Title: Serine/threonine-protein kinase ATM (ATM), Arabidopsis thaliana

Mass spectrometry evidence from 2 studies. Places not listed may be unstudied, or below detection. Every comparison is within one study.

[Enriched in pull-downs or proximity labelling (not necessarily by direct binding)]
- biotin-labelled streptavidin pull-downs from transgenic Arabidopsis thaliana seedlings expressing nuclear TurboID-YFP | histone H2B-TurboID pull-down vs nuclear TurboID-YFP control | 2.7-fold (n=3)
- GFP-trap pull-downs from nuclei of Arabidopsis thaliana shoot tissue | AP1 pull-down vs YFP alone | quantified only in AP1 bait (n=3)
- GFP-trap pull-downs from nuclei of Arabidopsis thaliana shoot tissue | CHR4 pull-down vs YFP alone | quantified only in CHR4 bait (n=3)